**Pter, N-acetyltaurine hydrolase, Mus musculus**

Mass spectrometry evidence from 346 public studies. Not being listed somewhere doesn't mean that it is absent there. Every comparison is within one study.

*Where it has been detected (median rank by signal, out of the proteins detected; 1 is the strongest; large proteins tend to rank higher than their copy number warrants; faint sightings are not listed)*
- kidney	no. 250 of 4600 (29 studies, middle half 210 to 360)
- kidney tubules	no. 370 of 6100 (2 studies, 330 to 420)
- kidney cortex	no. 340 of 1700 (2 studies, 280 to 400)
- urine	no. 310 of 1300 (2 studies)
- kidney (Mus musculus with Mouse kidney parvovirus)	no. 480 of 2100 (1 study)
- liver	no. 740 of 4500 (95 studies, middle half 590 to 870)
- glomerulus	no. 830 of 5100 (4 studies, 600 to 4000)
- reprogrammed hepatocytes	no. 730 of 3800 (1 study)
- rectus femoris muscle	no. 650 of 2700 (1 study)
- bEnd.3 cells	no. 940 of 5300 (2 studies, 890 to 990)
- late 2-cell embryo	no. 1300 of 5200 (2 studies, 950 to 1600)
- MII oocytes	no. 1400 of 5200 (2 studies, 1100 to 1600)
- MIN6 cells	no. 1700 of 8300 (1 study)
- lung adenocarcinoma cells	no. 1400 of 5500 (1 study)
- soleus muscle	no. 1300 of 4500 (6 studies, 680 to 1500)
- peripheral nerve	no. 1000 of 2900 (1 study)
- renal proximal tubule cells	no. 880 of 2000 (1 study)
- BV-2 cells	no. 1500 of 6000 (5 studies, 1400 to 4100)
- late 1-cell embryo	no. 1400 of 5200 (2 studies, 1000 to 1900)
- mini-oocytes	no. 1600 of 6000 (1 study)
- nucleus pulposus	no. 1300 of 4300 (1 study)
- primary hepatocytes	no. 1400 of 4900 (2 studies, 900 to 2000)
- abscess interface (Mus musculus with Staphylococcus aureus)	no. 960 of 2200 (1 study)
- gastrocnemius muscle	no. 1200 of 3400 (5 studies, 600 to 1700)
- muscle-tendon junction	no. 1300 of 3400 (1 study)
- skeletal muscle	no. 1400 of 3500 (12 studies, middle half 1000 to 1600)
- sciatic nerve	no. 1700 of 5500 (6 studies, 1200 to 2300)
- kidney glomerulus	no. 2200 of 8800 (1 study)
- AML12 cells	no. 1800 of 5800 (2 studies, 1400 to 2300)
- oocytes	no. 1500 of 3600 (2 studies, 1400 to 1500)
- kidney abscess (Mus musculus with Staphylococcus aureus)	no. 1100 of 2100 (1 study)
- AML cells	no. 1800 of 5600 (1 study)
- pancreas	no. 2100 of 7000 (3 studies, 270 to 2300)
- visceral adipose tissue	no. 2000 of 6300 (2 studies, 1300 to 2600)
- LM3 cells	no. 1900 of 5800 (1 study)
- subcutaneous adipose tissue	no. 2000 of 6200 (2 studies, 1400 to 2700)
- immortalized bone marrow-derived macrophages	no. 1900 of 5100 (3 studies, 1600 to 3900)
- full-grown oocytes	no. 1500 of 3200 (2 studies, 1300 to 1600)
- heart left ventricle	no. 1800 of 4600 (2 studies, 1500 to 2100)
- morula	no. 1500 of 3300 (3 studies, 920 to 1700)
- tibialis anterior muscle	no. 1300 of 2400 (2 studies)
- diaphragm	no. 2100 of 6100 (1 study)
- cancer-associated fibroblasts	no. 2000 of 5500 (1 study)
- jejunum	no. 2400 of 7600 (2 studies, 1000 to 3800)
- large intestine	no. 2400 of 7300 (1 study)
- heart infarct border zone	no. 1500 of 2900 (1 study)
- cortical astrocytes	no. 2300 of 6500 (1 study)
- GT1-7 cells	no. 1700 of 3700 (1 study)
- C2C12 myoblasts	no. 1200 of 1700 (1 study)
- 1-cell embryo	no. 1400 of 2500 (1 study)
- cortical cultures	no. 1900 of 4200 (1 study)
- glomeruli	no. 2900 of 9700 (1 study)
- submandibular gland	no. 1800 of 3900 (1 study)
- cortical cultures (Mus musculus with Human alphaherpesvirus 1)	no. 1900 of 4100 (1 study)
- heart	no. 2000 of 4600 (19 studies, middle half 1800 to 2300)
- epididymal white adipose tissue	no. 2400 of 6200 (3 studies, 2300 to 2500)
- 4-cell embryo	no. 1400 of 2000 (3 studies, 710 to 1400)
- peritoneal macrophages	no. 2500 of 6800 (1 study)
- oocytes and preimplantation embryos	no. 1600 of 2600 (1 study)
- iKras PDAC cells	no. 2200 of 5100 (1 study)
- IMG microglial cells	no. 2800 of 7700 (2 studies, 2500 to 3000)
- quadriceps muscle	no. 1800 of 3100 (3 studies, 1400 to 1800)
- lens fiber cells	no. 1600 of 2400 (1 study)
- pericytes	no. 2300 of 5000 (1 study)
- N9 microglia	no. 2600 of 6300 (1 study)
- hepatocytes	no. 2300 of 5300 (4 studies, 940 to 3000)
- immortalized macrophages	no. 2300 of 4900 (1 study)
- neural retina	no. 2600 of 6200 (2 studies, 2500 to 2700)
- gonadal adipose tissue	no. 2700 of 6400 (1 study)
- B16 cells	no. 2500 of 5600 (1 study)
- colon	no. 3100 of 8200 (4 studies, 2200 to 4200)
- left ventricle	no. 2400 of 4900 (4 studies, 2000 to 2800)
- lung fibroblasts	no. 2900 of 7100 (1 study)
- saliva	no. 1800 of 2700 (1 study)
- Paneth cells (Mus musculus with Salmonella enterica)	no. 2300 of 4600 (1 study)
- skin fibroblasts	no. 2600 of 5400 (1 study)
- liver sinusoidal endothelial cells	no. 2900 of 6500 (1 study)
- tendon	no. 2100 of 3600 (1 study)
- LLC cells	no. 2700 of 5500 (1 study)
- stomach	no. 3200 of 7700 (3 studies, 2500 to 3600)
- brown adipose tissue	no. 2600 of 5300 (6 studies, 1800 to 3200)
- calvarial osteoblasts	no. 2500 of 4800 (1 study)
- subcutaneous white adipose tissue	no. 2800 of 6100 (3 studies, 2400 to 3000)
- distal colon	no. 2800 of 6000 (1 study)
- RAW264.7 cells	no. 2700 of 5300 (3 studies, 2400 to 4300)
- ML-1 cells	no. 3100 of 7000 (1 study)
- sublingual gland	no. 2300 of 3900 (1 study)
- right ventricle	no. 2600 of 4900 (3 studies, 2300 to 2800)
- NIH-3T3 cells	no. 2500 of 4600 (4 studies, 2200 to 3100)
- embryonic fibroblasts	no. 3000 of 6500 (12 studies, middle half 2500 to 4400)
- muscle	no. 2200 of 3500 (1 study)
- Paneth cells	no. 2600 of 4600 (1 study)
- cardiac outflow tract	no. 3000 of 6200 (1 study)
- cortico-hippocampal neurons	no. 2300 of 3800 (1 study)
- mast cells	no. 3100 of 6600 (1 study)
- blood progenitor cells	no. 3500 of 8300 (1 study)
- thoracic aorta	no. 3500 of 7900 (1 study)
- paw skin	no. 3300 of 6900 (2 studies, 2800 to 3700)
- retina	no. 2800 of 5300 (6 studies, 870 to 3300)
- small intestine	no. 3300 of 6900 (1 study)
- podocytes	no. 3400 of 7400 (1 study)
- aorta	no. 2700 of 4600 (2 studies, 2400 to 3100)
- osteoclasts	no. 2400 of 3400 (1 study)
- Pfa1 cells	no. 2600 of 4100 (1 study)
- fetal liver HSPCs	no. 2500 of 3800 (1 study)
- small intestine epithelium	no. 2900 of 4900 (1 study)
- adipose tissue	no. 3300 of 6500 (1 study)
- intestine	no. 2800 of 4500 (3 studies, 1400 to 4100)
- Th2 cells	no. 3500 of 7200 (2 studies, 3100 to 3900)
- pancreatic cancer cells	no. 3500 of 7100 (1 study)
- lung	no. 3500 of 6800 (10 studies, middle half 3000 to 3800)
- colon (Mus musculus with Citrobacter rodentium)	no. 2900 of 4700 (1 study)
- pancreatic cancer organoids	no. 3100 of 5100 (1 study)
- tenocytes	no. 3400 of 6200 (1 study)
- Ba/F3 cells	no. 3300 of 5700 (1 study)
- proximal colon	no. 3500 of 5900 (1 study)
- bone marrow-derived macrophages	no. 3800 of 7100 (4 studies, 3200 to 4200)
- ovary	no. 3800 of 6900 (2 studies, 3500 to 4000)
- colon epithelial cells	no. 3800 of 6800 (3 studies, 3200 to 4300)
- cultured microglia	no. 3800 of 7000 (1 study)
- gonadal white adipocytes	no. 4000 of 7600 (1 study)
- Hepa 1-6 cells	no. 3700 of 6100 (2 studies, 2900 to 4400)
- C2C12 cells	no. 3600 of 6100 (2 studies, 3200 to 4100)
- B16-F10 cells	no. 4100 of 7400 (1 study)
- hippocampus	no. 4000 of 6800 (3 studies, 160 to 5000)
- microglia	no. 3800 of 6100 (4 studies, 3100 to 5400)
- spinal cord stem cell cultures	no. 4400 of 7700 (1 study)
- embryonic stem cells	no. 4400 of 7700 (2 studies, 4300 to 4500)
- primary myoblasts	no. 4000 of 6000 (1 study)
- cortex	no. 4200 of 6700 (1 study)
- E0771 cells	no. 4000 of 6000 (1 study)
- cerebral cortex	no. 4600 of 7700 (2 studies, 4500 to 4700)
- dorsal root ganglion	no. 4900 of 8800 (2 studies, 4600 to 5300)
- splenic red pulp macrophages	no. 4200 of 6400 (1 study)
- CD8+ T cells	no. 4700 of 7800 (2 studies, 4300 to 5100)
- fibroblasts	no. 4700 of 7900 (1 study)
- NSC-34 cells	no. 4200 of 6300 (1 study)
- spleen	no. 4900 of 8500 (4 studies, 3400 to 5600)
- bone marrow inflammatory monocytes	no. 4500 of 6700 (1 study)
- brain endothelial cells	no. 4700 of 7200 (1 study)
- thalamus	no. 5200 of 8800 (1 study)
- neuroblastoma tumor	no. 5000 of 8200 (2 studies, 3300 to 6700)
- brain	no. 4800 of 7400 (5 studies, 1500 to 5400)
- embryo head	no. 4900 of 7400 (1 study)
- somites	no. 4900 of 7500 (1 study)
- intestinal epithelial cells	no. 4900 of 7300 (1 study)
- anterior presomitic mesoderm	no. 5000 of 7500 (1 study)
- spermatogonia	no. 5000 of 7300 (1 study)
- bone marrow	no. 5100 of 7600 (2 studies, 4300 to 6000)
- forebrain	no. 5200 of 7600 (1 study)
- hepatoma cells	no. 5500 of 8600 (1 study)
- testis	no. 5600 of 8600 (1 study)

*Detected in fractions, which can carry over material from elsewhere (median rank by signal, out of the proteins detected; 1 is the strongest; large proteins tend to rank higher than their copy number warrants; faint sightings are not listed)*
- primary hepatocytes, culture medium	no. 270 of 2900 (1 study)
- liver, cytoplasm	no. 560 of 6600 (1 study)
- kidney, extracted fraction	no. 460 of 2300 (1 study)
- kidney, nuclear extract	no. 1200 of 7200 (1 study)
- liver, membranes	no. 900 of 3500 (1 study)
- liver, post-nuclear supernatant	no. 1000 of 3800 (1 study)
- bone marrow, cytoplasm	no. 2100 of 8000 (1 study)

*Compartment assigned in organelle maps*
- cytoplasm	liver

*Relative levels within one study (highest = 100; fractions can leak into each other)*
- right ventricle 100, left ventricle 83, left atrium 33, right atrium 29
- kidney 100, liver 34, brain 13
- kidney 100
- 4-cell embryo 100, 8-cell embryo 94, morula 91, late 2-cell embryo 86, down to blastocyst 39
- BV-2 cells 100, cultured microglia 13, microglia 12
- kidney 100, liver 38, brain 11
- kidney 100, liver 34, skeletal muscle 16, heart 8, down to spleen 1
- sciatic nerve 100, paw skin 29, dorsal spinal cord 26, dorsal root ganglion 21
- fractions of neural stem cells: cytosol 100, whole 46
- fractions of 4T1 cells: large extracellular vesicles 100, 2800 g pellet 78, small extracellular vesicles 44, blebbisomes 27, down to motile vesicles 15

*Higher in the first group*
- trametinib plus nintedanib (3 days) vs untreated [secreted proteins in concentrated culture supernatant of mouse 9091 pancreatic cancer cells]: 9.5-fold (n=3)
- trametinib plus nintedanib (7 days) vs untreated [secreted proteins in concentrated culture supernatant of mouse 9091 pancreatic cancer cells]: 11-fold (n=3)
- TLR9 ligand added vs none, in wild-type B cells stimulated with anti-IgM and anti-CD40 [splenic CD23+ B cells from mice, purified and stimulated in vitro]: 1.6-fold (n=4)
- TLR9 ligand added vs none, in Rock1 knockout B cells stimulated with anti-IgM and anti-CD40 [splenic CD23+ B cells from mice, purified and stimulated in vitro]: 1.5-fold (n=4)
- germline Ucp1 knockout vs wild type [brown adipose tissue of adult mice]: 1.4-fold (n=8)
- CD3/CD28 stimulation for 48 h vs not stimulated, Foxk1 knockout [CD8+ T cells from wild-type mice]: 3.1-fold (n=4)
- lysolecithin lesion at 14 dpi vs no injection [corpus callosum of mice]: 1.8-fold (n=5)
- 120 h vs 0 h [mouse embryonic stem cell-derived gastruloids]: 1.9-fold (n=3)
- differentiated enterocyte-like state (Wnt inhibition with IWP-2) vs crypt-like state (Wnt stimulation with CHIR99021) [mini-gut organoids grown from mouse Lgr5+ intestinal stem cells in Matrigel]: 3-fold (n=3)
- differentiated (Wnt inhibition, IWP-2) vs crypt-like (Wnt stimulation, CHIR99021) [mini-gut organoids grown in Matrigel from mouse Lgr5+ intestinal stem cells]: 3-fold (n=3)
- 4 weeks vs 1 week of age [kidney of C57BL/6J mice]: 3.5-fold (n=10)
- Apc/Smad4 intestinal cancer cachexia vs wild-type littermates, males [liver of C57BL/6N-background mice]: 1.5-fold (n=2)
- SEKI melanoma xenograft cachexia vs tumour-free controls, males [liver of BALB/c nude mice]: 1.3-fold (n=2)
- C26 tumour-bearing cachexia vs PBS control, both vehicle-treated [liver of adult male CD2F1 mice]: 1.8-fold (n=4)
- beta-cell Vps41 knockout vs floxed control [pancreatic islets of female mice]: 4.1-fold (n=3)

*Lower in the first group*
- FOXO inhibitor vs none, both under mTOR inhibitor for 2 days [single pre-implantation mouse embryos]: 1.6-fold (n=5)
- Zbed6 knockout vs wild type [C2C12 mouse myoblast cells]: 1.6-fold
- wild-type C. rodentium-attached cells (6 dpi) vs uninfected [EpCAM+ colonic epithelial cells sorted from distal colon of C57BL/6 mice]: 1.5-fold (n=3)
- CRM12 C. rodentium-attached cells (6 dpi) vs uninfected [EpCAM+ colonic epithelial cells sorted from distal colon of C57BL/6 mice]: 2-fold (n=3)
- treated vs untreated [distal colon of mice]: 1.6-fold (n=8)
- CYLD-deficient vs wild-type, day 3 of reprogramming [mouse embryonic fibroblasts and early iPSC colonies during reprogramming with Yamanaka factors]: 1.8-fold (n=3)
- CYLD-deficient vs wild-type, day 4 of reprogramming [mouse embryonic fibroblasts and early iPSC colonies during reprogramming with Yamanaka factors]: 1.7-fold (n=3)
- 48 h vs 0 h [mouse embryonic stem cell-derived gastruloids]: 1.7-fold (n=3)
- day 4 neutrophils vs day 0 progenitors, control cells [neutrophils differentiated from mouse Hoxb8 cells for 4 days vs mouse Hoxb8 cell-derived progenitors, before differentiation]: 1.7-fold (n=3)
- wild-type Citrobacter rodentium infection vs uninfected [intestinal epithelial cells isolated from the colon of mice]: 1.7-fold (n=2)
- unilateral ureteral obstruction vs sham operation [kidney of adult mice]: 3.5-fold (n=5)
- high-fat diet, L-NAME and chronic hypoxia vs standard chow diet [left ventricle of adult mice]: 1.6-fold (n=5)
- high-fat diet alternating with ketogenic diet vs high-fat diet alone [liver of adult male C57BL/6J mice]: 1.7-fold (n=2)
- IgE and IL-33 vs untreated [cultured primary mouse mast cells]: 2.2-fold (n=4)
- IL-4 and IL-33 vs untreated [cultured primary mouse mast cells]: 1.8-fold (n=4)
- IgE, IL-4 and IL-33 vs untreated [cultured primary mouse mast cells]: 1.5-fold (n=4)
- Pkp2 conditional knockout vs control [right ventricle of mice]: 1.5-fold (n=5)

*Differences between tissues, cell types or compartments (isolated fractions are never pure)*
- MoVes vs large EVs [extracellular vesicles from mouse 4T1 breast cancer cells]: 7.7-fold lower (n=3)
- abscess interface vs cortex, 10 days post infection [Mus musculus]: 8.2-fold lower (n=2)
- distal vs proximal colon epithelium [Mus musculus]: 1.8-fold higher (n=4)
- kidney vs brain [Mus musculus]: 7.7-fold higher (n=2)
- kidney vs brain [Mus musculus]: 8.7-fold higher (n=2)
- kidney vs liver, ZT4 [Mus musculus nuclear extract]: 3.8-fold higher (n=3)
- kidney vs liver, ZT7 [Mus musculus nuclear extract]: 3.9-fold higher (n=3)
- kidney vs liver, ZT10 [Mus musculus nuclear extract]: 3.1-fold higher (n=3)
- abscess vs cortex, 4 days post infection [Mus musculus]: 2.9-fold lower (n=3)
- left atrium vs left ventricle [heart tissue of mice]: 2.5-fold lower (n=3)
- lobule layer 8 vs lobule layer 1 [hepatocytes sorted by CD73 and E-cadherin from mouse liver]: 2-fold higher (n=5)
- liver vs brain [Mus musculus]: 2.6-fold higher (n=2)
- liver vs brain [Mus musculus]: 3.3-fold higher (n=2)
- lung vs kidney [Mus musculus]: quantified only in kidney (n=3)
- lung vs liver, ZT10 [Mus musculus nuclear extract]: quantified only in Liver ZT10 (n=3)
- nucleus vs cytosol [mouse neural stem cells]: quantified only in cytosol (n=4)
- right atrium vs right ventricle [heart tissue of mice]: 3.5-fold lower (n=3)